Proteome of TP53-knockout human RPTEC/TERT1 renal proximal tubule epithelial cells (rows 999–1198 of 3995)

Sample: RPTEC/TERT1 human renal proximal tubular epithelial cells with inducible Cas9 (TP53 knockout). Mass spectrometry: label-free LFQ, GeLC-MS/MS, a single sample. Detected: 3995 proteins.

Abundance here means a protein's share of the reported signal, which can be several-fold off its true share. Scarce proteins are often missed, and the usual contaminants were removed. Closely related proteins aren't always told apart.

- SART1 U4/U6.U5 tri-snRNP-associated protein 1: 100 ppm
- PARP4 Protein mono-ADP-ribosyltransferase PARP4: 99 ppm
- U2SURP U2 snRNP-associated SURP motif-containing protein: 99 ppm
- CTSZ Cathepsin Z: 99 ppm
- VPS4B Vacuolar protein sorting-associated protein 4B: 99 ppm
- HEXB Beta-hexosaminidase subunit beta: 99 ppm
- SRSF9 Serine/arginine-rich splicing factor 9: 98 ppm
- MYDGF Myeloid-derived growth factor: 98 ppm
- POLR2B DNA-directed RNA polymerase II subunit RPB2: 98 ppm
- HCFC1 Host cell factor 1: 98 ppm
- TXNDC12 Thioredoxin domain-containing protein 12: 98 ppm
- NOLC1 Nucleolar and coiled-body phosphoprotein 1: 98 ppm
- TMED9 Transmembrane emp24 domain-containing protein 9: 98 ppm
- SNRPB/SNRPN Small nuclear ribonucleoprotein-associated proteins B and B': 98 ppm
- SH3GL1/SH3GL2 Endophilin-A2: 98 ppm
- NUDT5 ADP-sugar pyrophosphatase: 98 ppm
- TPP1 Tripeptidyl-peptidase 1: 97 ppm
- IGFBP7 Insulin-like growth factor-binding protein 7: 97 ppm
- TMEM109 Voltage-gated monoatomic cation channel TMEM109: 97 ppm
- LARP1/LARP1B La-related protein 1: 97 ppm
- GBP1/GBP3 Guanylate-binding protein 1: 97 ppm
- AIP AH receptor-interacting protein: 97 ppm
- CYFIP1 Cytoplasmic FMR1-interacting protein 1: 96 ppm
- SPAG9/MAPK8IP3 C-Jun-amino-terminal kinase-interacting protein 4: 96 ppm
- PSME3 Proteasome activator complex subunit 3: 96 ppm
- EIF2A Eukaryotic translation initiation factor 2A: 96 ppm
- POLA1 DNA polymerase alpha catalytic subunit: 96 ppm
- SBDS Ribosome maturation protein SBDS: 96 ppm
- GFUS GDP-L-fucose synthase: 96 ppm
- VAMP3 Vesicle-associated membrane protein 3: 96 ppm
- LUC7L2/FMC1 Putative RNA-binding protein Luc7-like 2: 96 ppm
- RPL39P5/RPL39 Putative ribosomal protein eL39-like 5: 95 ppm
- TNS1/TNS2 Tensin-1: 95 ppm
- SLC25A6/SLC25A4 ADP/ATP translocase 3: 95 ppm
- UNC45A Protein unc-45 homolog A: 95 ppm
- HLA-C HLA class I histocompatibility antigen, C alpha chain: 95 ppm
- ARFGAP1 ADP-ribosylation factor GTPase-activating protein 1: 95 ppm
- ACIN1 Apoptotic chromatin condensation inducer in the nucleus: 95 ppm
- GNG12 Guanine nucleotide-binding protein G(I)/G(S)/G(O) subunit gamma-12: 95 ppm
- ACOT9 Acyl-coenzyme A thioesterase 9, mitochondrial: 95 ppm
- VDAC3 Non-selective voltage-gated ion channel VDAC3: 94 ppm
- FTH1 Ferritin heavy chain: 94 ppm
- CFL2 Cofilin-2: 94 ppm
- FUBP3 Far upstream element-binding protein 3: 94 ppm
- ADAR Double-stranded RNA-specific adenosine deaminase: 94 ppm
- PIN1/PIN1P1 Peptidyl-prolyl cis-trans isomerase NIMA-interacting 1: 94 ppm
- BAX Apoptosis regulator BAX: 94 ppm
- MTREX Exosome RNA helicase MTR4: 94 ppm
- PLOD3 Multifunctional procollagen lysine hydroxylase and glycosyltransferase LH3: 94 ppm
- PUF60 Poly(U)-binding-splicing factor PUF60: 94 ppm
- DRG1 Developmentally-regulated GTP-binding protein 1: 94 ppm
- ACP1 Low molecular weight phosphotyrosine protein phosphatase: 94 ppm
- EIF3K Eukaryotic translation initiation factor 3 subunit K: 94 ppm
- ZNF189 Zinc finger protein 189: 93 ppm
- SCARB2 Lysosome membrane protein 2: 93 ppm
- COX5A Cytochrome c oxidase subunit 5A, mitochondrial: 93 ppm
- GOLGB1/CGAS Golgin subfamily B member 1: 93 ppm
- PTMS Parathymosin: 93 ppm
- COL4A1/COL4A5 Collagen alpha-1(IV) chain: 92 ppm
- AP1B1 AP-1 complex subunit beta-1: 92 ppm
- STT3A Dolichyl-diphosphooligosaccharide--protein glycosyltransferase subunit STT3A: 92 ppm
- PDAP1 28 kDa heat- and acid-stable phosphoprotein: 91 ppm
- CAT Catalase: 91 ppm
- NUP98 Nuclear pore complex protein Nup98-Nup96: 91 ppm
- CNPY2 Protein canopy homolog 2: 91 ppm
- TXLNA Alpha-taxilin: 91 ppm
- ERGIC1 Endoplasmic reticulum-Golgi intermediate compartment protein 1: 91 ppm
- PSMB6 Proteasome subunit beta type-6: 91 ppm
- NAA50 N-alpha-acetyltransferase 50: 91 ppm
- PPM1G Protein phosphatase 1G: 90 ppm
- KPNA4 Importin subunit alpha-3: 90 ppm
- SNRPA1 U2 small nuclear ribonucleoprotein A': 90 ppm
- EIF3G Eukaryotic translation initiation factor 3 subunit G: 90 ppm
- OPA1 Dynamin-like GTPase OPA1, mitochondrial: 90 ppm
- EMD Emerin: 90 ppm
- H1-1 Histone H1.1: 89 ppm
- PACSIN2 Protein kinase C and casein kinase substrate in neurons protein 2: 89 ppm
- PEA15 Astrocytic phosphoprotein PEA-15: 89 ppm
- ADD1/ADD2 Alpha-adducin: 88 ppm
- MAP7D1 MAP7 domain-containing protein 1: 87 ppm
- BANF1 Barrier-to-autointegration factor: 87 ppm
- SART3 Spliceosome associated factor 3, U4/U6 recycling protein: 87 ppm
- CLIP1 CAP-Gly domain-containing linker protein 1: 86 ppm
- SNRPD1 Small nuclear ribonucleoprotein Sm D1: 86 ppm
- EHD2 EH domain-containing protein 2: 86 ppm
- CMPK1 UMP-CMP kinase: 86 ppm
- EIF3F Eukaryotic translation initiation factor 3 subunit F: 86 ppm
- UBTF Nucleolar transcription factor 1: 86 ppm
- AK3 GTP:AMP phosphotransferase AK3, mitochondrial: 86 ppm
- MYO6 Unconventional myosin-VI: 86 ppm
- IGF2BP3/IGF2BP1 Insulin-like growth factor 2 mRNA-binding protein 3: 86 ppm
- SYNE2 Nesprin-2: 85 ppm
- MTHFD1L Monofunctional C1-tetrahydrofolate synthase, mitochondrial: 85 ppm
- STAU1 Double-stranded RNA-binding protein Staufen homolog 1: 85 ppm
- EPHB2/EPHB1/EPHA7/… Ephrin type-B receptor 2: 85 ppm
- LMCD1 LIM and cysteine-rich domains protein 1: 85 ppm
- TAX1BP3 Tax1-binding protein 3: 85 ppm
- ADSS2/ADSS1 Adenylosuccinate synthetase isozyme 2: 85 ppm
- STK24 Serine/threonine-protein kinase 24: 85 ppm
- AP1M1 AP-1 complex subunit mu-1: 84 ppm
- SHTN1 Shootin-1: 84 ppm
- TOMM22 Mitochondrial import receptor subunit TOM22 homolog: 84 ppm
- RIC8A/RIC8B Chaperone Ric-8A: 84 ppm
- AKR7A2/AKR7L/AKR7A3 Aflatoxin B1 aldehyde reductase member 2: 84 ppm
- MAP2K1 Dual specificity mitogen-activated protein kinase kinase 1: 84 ppm
- FKBP2 Peptidyl-prolyl cis-trans isomerase FKBP2: 84 ppm
- PDCD6 Programmed cell death protein 6: 84 ppm
- SLC25A24 Mitochondrial adenyl nucleotide antiporter SLC25A24: 84 ppm
- IPO4 Importin-4: 84 ppm
- METAP2 Methionine aminopeptidase 2: 83 ppm
- SKP1 S-phase kinase-associated protein 1: 83 ppm
- MTA2 Metastasis-associated protein MTA2: 83 ppm
- PFN2 Profilin-2: 83 ppm
- PFDN1 Prefoldin subunit 1: 83 ppm
- DDX23 Probable ATP-dependent RNA helicase DDX23: 83 ppm
- ARHGEF1 Rho guanine nucleotide exchange factor 1: 83 ppm
- PSMD8 26S proteasome non-ATPase regulatory subunit 8: 83 ppm
- KIF11 Kinesin-like protein KIF11: 83 ppm
- SEC61B Protein transport protein Sec61 subunit beta: 82 ppm
- APPL1 DCC-interacting protein 13-alpha: 82 ppm
- PRPF40A Pre-mRNA-processing factor 40 homolog A: 82 ppm
- ESYT2 Extended synaptotagmin-2: 82 ppm
- INF2 Inverted formin-2: 82 ppm
- TCOF1 Treacle protein: 82 ppm
- EIF3M Eukaryotic translation initiation factor 3 subunit M: 82 ppm
- DST Dystonin: 82 ppm
- PSMB2 Proteasome subunit beta type-2: 82 ppm
- CSRP2 Cysteine and glycine-rich protein 2: 82 ppm
- DNAJC8 DnaJ homolog subfamily C member 8: 81 ppm
- CBX5 Chromobox protein homolog 5: 81 ppm
- COPZ1 Coatomer subunit zeta-1: 81 ppm
- IGF2BP2 Insulin-like growth factor 2 mRNA-binding protein 2: 81 ppm
- COX6B1 Cytochrome c oxidase subunit 6B1: 81 ppm
- DNPH1 5-hydroxymethyl-dUMP N-hydrolase: 81 ppm
- NCAPD2/FKBP4 Condensin complex subunit 1: 80 ppm
- PSMD14 26S proteasome non-ATPase regulatory subunit 14: 80 ppm
- COMT Catechol O-methyltransferase: 80 ppm
- FARSB Phenylalanine--tRNA ligase beta subunit: 80 ppm
- DNAJB1 DnaJ homolog subfamily B member 1: 80 ppm
- HNRNPH2 Heterogeneous nuclear ribonucleoprotein H2: 79 ppm
- LTA4H Leukotriene A-4 hydrolase: 79 ppm
- NOMO2/NOMO3 BOS complex subunit NOMO2: 79 ppm
- PSMB5 Proteasome subunit beta type-5: 79 ppm
- GBF1 Golgi-specific brefeldin A-resistance guanine nucleotide exchange factor 1: 79 ppm
- LAMTOR1 Ragulator complex protein LAMTOR1: 79 ppm
- DNAJC7 DnaJ homolog subfamily C member 7: 79 ppm
- RECQL ATP-dependent DNA helicase Q1: 79 ppm
- RHEB GTP-binding protein Rheb: 79 ppm
- FLOT1 Flotillin-1: 79 ppm
- NCKAP1 Nck-associated protein 1: 79 ppm
- MTDH Protein LYRIC: 79 ppm
- ROCK2 Rho-associated protein kinase 2: 79 ppm
- HSPA4L Heat shock 70 kDa protein 4L: 78 ppm
- PGAM5 Serine/threonine-protein phosphatase PGAM5, mitochondrial: 78 ppm
- PRKAR2A/PRKAR2B cAMP-dependent protein kinase type II-alpha regulatory subunit: 78 ppm
- SMCHD1 Structural maintenance of chromosomes flexible hinge domain-containing protein 1: 78 ppm
- RPS23 Small ribosomal subunit protein uS12: 78 ppm
- ATP5F1D ATP synthase F(1) complex subunit delta, mitochondrial: 77 ppm
- SORD Sorbitol dehydrogenase: 77 ppm
- ATP1B3 Sodium/potassium-transporting ATPase subunit beta-3: 77 ppm
- AP3B1/AP3B2 AP-3 complex subunit beta-1: 77 ppm
- C1QBP Complement component 1 Q subcomponent-binding protein, mitochondrial: 77 ppm
- SNX1 Sorting nexin-1: 77 ppm
- AFG3L2 Mitochondrial inner membrane m-AAA protease component AFG3L2: 77 ppm
- RPL18A Large ribosomal subunit protein eL20: 77 ppm
- CHORDC1 Cysteine and histidine-rich domain-containing protein 1: 77 ppm
- PSMD9 26S proteasome non-ATPase regulatory subunit 9: 77 ppm
- ATP6V1G1/ATP6V1G2 V-type proton ATPase subunit G 1: 77 ppm
- SNX12 Sorting nexin-12: 76 ppm
- LRRC47 Leucine-rich repeat-containing protein 47: 76 ppm
- DOCK7/DOCK8 Dedicator of cytokinesis protein 7: 76 ppm
- CDK6 Cyclin-dependent kinase 6: 76 ppm
- NDUFA7 NADH dehydrogenase [ubiquinone] 1 alpha subcomplex subunit 7: 76 ppm
- MAGOHB Protein mago nashi homolog 2: 76 ppm
- P3H1 Prolyl 3-hydroxylase 1: 76 ppm
- BIN1 Myc box-dependent-interacting protein 1: 76 ppm
- UROD Uroporphyrinogen decarboxylase: 76 ppm
- ATPAF1 ATP synthase mitochondrial F1 complex assembly factor 1: 76 ppm
- GNAS/GNAL Guanine nucleotide-binding protein G(s) subunit alpha isoforms short: 76 ppm
- SEC61A1/SEC61A2 Protein transport protein Sec61 subunit alpha isoform 1: 76 ppm
- USP9X Ubiquitin carboxyl-terminal hydrolase 9X: 76 ppm
- GALK1 Galactokinase: 76 ppm
- PDHA1/PDHA2 Pyruvate dehydrogenase E1 component subunit alpha, somatic form, mitochondrial: 75 ppm
- PCNP PEST proteolytic signal-containing nuclear protein: 75 ppm
- QKI KH domain-containing RNA-binding protein QKI: 75 ppm
- SQSTM1 Sequestosome-1: 75 ppm
- LETM1 Mitochondrial proton/calcium exchanger protein: 75 ppm
- HIBADH 3-hydroxyisobutyrate dehydrogenase, mitochondrial: 75 ppm
- UFL1 E3 UFM1-protein ligase 1: 75 ppm
- CLINT1 Clathrin interactor 1: 75 ppm
- SRP68 Signal recognition particle subunit SRP68: 75 ppm
- PITRM1 Presequence protease, mitochondrial: 75 ppm
- GIPC1 PDZ domain-containing protein GIPC1: 75 ppm
- STX7 Syntaxin-7: 74 ppm
- PLCB4 1-phosphatidylinositol 4,5-bisphosphate phosphodiesterase beta-4: 74 ppm
- DKC1 H/ACA ribonucleoprotein complex subunit DKC1: 74 ppm
- EML1 Echinoderm microtubule-associated protein-like 1: 74 ppm
- APOL2 Apolipoprotein L2: 74 ppm
- CDC42BPB/DMPK Serine/threonine-protein kinase MRCK beta: 74 ppm
- PGRMC1 Membrane-associated progesterone receptor component 1: 74 ppm